# Danio rerio Transportin-3 (tnpo3) [Q7ZW13]

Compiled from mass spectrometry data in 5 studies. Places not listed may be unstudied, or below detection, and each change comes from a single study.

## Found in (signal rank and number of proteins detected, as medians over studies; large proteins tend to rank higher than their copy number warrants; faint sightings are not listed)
* gastrointestinal tract  no. 700 of 1700 (1 study)
* sperm  no. 1400 of 4700 (1 study)
* larval trunk  no. 2800 of 6800 (1 study)
* embryo  no. 2300 of 3800 (1 study)
* PAC2 cells  no. 3700 of 6400 (1 study)